Sirt5 NAD-dependent protein deacylase sirtuin-5, mitochondrial in Rattus norvegicus

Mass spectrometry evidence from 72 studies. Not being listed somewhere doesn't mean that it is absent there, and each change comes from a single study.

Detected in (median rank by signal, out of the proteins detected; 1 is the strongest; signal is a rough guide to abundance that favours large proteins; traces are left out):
  left ventricle — rank 750 of 5400 (1 study)
  right ventricle — rank 640 of 3200 (2 studies, 520 to 760)
  cerebral cortex — rank 900 of 3900 (1 study)
  cultured neuronal cells — rank 1200 of 6300 (1 study)
  spinal cord — rank 1100 of 5500 (4 studies, 680 to 1900)
  medial amygdala — rank 1100 of 4500 (1 study)
  cerebellar white matter — rank 1200 of 4900 (1 study)
  cerebellum molecular layer — rank 1300 of 5100 (1 study)
  lateral septum — rank 1100 of 3800 (1 study)
  trigeminal ganglion — rank 1300 of 4800 (1 study)
  right atrium — rank 1400 of 5700 (1 study)
  left atrium — rank 1500 of 5600 (1 study)
  hippocampus — rank 1400 of 4600 (8 studies, middle half 1300 to 1800)
  brain — rank 1200 of 3200 (9 studies, middle half 1100 to 1200)
  heart ventricle — rank 950 of 2100 (1 study)
  cortical neurons — rank 1200 of 3300 (2 studies)
  heart — rank 1200 of 3100 (12 studies, middle half 910 to 1400)
  nucleus accumbens — rank 1700 of 5900 (2 studies, 1600 to 1900)
  neocortex — rank 1400 of 3300 (1 study)
  bone marrow mesenchymal stromal cells — rank 2100 of 7300 (1 study)
  medial prefrontal cortex — rank 1700 of 4500 (1 study)
  kidney — rank 2200 of 7300 (3 studies, 1800 to 2900)
  PC12 cells — rank 1500 of 3600 (3 studies, 880 to 1900)
  frontal cortex — rank 2000 of 5800 (2 studies, 1100 to 2900)
  heart left ventricle — rank 1700 of 3300 (4 studies, 840 to 1800)
  INS-1 cells — rank 2200 of 5000 (1 study)
  atrial cardiomyocytes — rank 2100 of 4400 (1 study)
  submandibular gland — rank 2300 of 4700 (1 study)
  cardiomyocytes — rank 2100 of 4000 (3 studies, 2000 to 2800)
  INS-1E cells — rank 3700 of 10000 (1 study)
  neurointermediate lobe of pituitary — rank 3200 of 7400 (2 studies, 2800 to 3700)
  oligodendrocyte precursor cells — rank 2200 of 3400 (1 study)
  liver — rank 2500 of 4100 (5 studies, 2000 to 3600)
  kidney tubules — rank 3600 of 5900 (1 study)
  primitive heart tube — rank 4000 of 7100 (1 study)
  heart primordium — rank 5000 of 7200 (1 study)

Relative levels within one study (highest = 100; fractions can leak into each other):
  left ventricle 100, right ventricle 93, left atrium 30, right atrium 28
  heart 100, brain 68, skeletal muscle 35, kidney 21, down to spleen 11
  fractions of INS-1E cells: cytoplasm 100, whole 53, membranes 33, nucleus 22

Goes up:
  1 day of differentiation vs undifferentiated myoblasts — membrane-enriched fraction of rat L6 myoblast cell line differentiated into myotubes — 1.3× (n=3)
  3 days of differentiation vs undifferentiated myoblasts — membrane-enriched fraction of rat L6 myoblast cell line differentiated into myotubes — 1.6× (n=3)
  7-day myotubes vs undifferentiated myoblasts — membrane-enriched fraction of rat L6 myoblast cell line differentiated into myotubes — 2× (n=3)

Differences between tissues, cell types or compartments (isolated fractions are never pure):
  brain vs liver — Rattus norvegicus — quantified only in brain (n=3)
  membrane fraction vs total lysate — Rattus norvegicus INS-1E cells — 1.9× lower (n=3)
  nucleus vs total lysate — Rattus norvegicus INS-1E cells — 2.5× lower (n=3)
  left atrium vs left ventricle — heart tissue of rats — 3.1× lower (n=3)
  liver vs brain — Rattus norvegicus — 4.4× lower (n=8, technical repeats)
  right atrium vs right ventricle — heart tissue of rats — 2.9× lower (n=3)
  skeletal muscle vs heart — Rattus norvegicus — 2.5× lower (n=8, technical repeats)
  leg muscle vs kidney — Rattus norvegicus — 2× higher (n=4)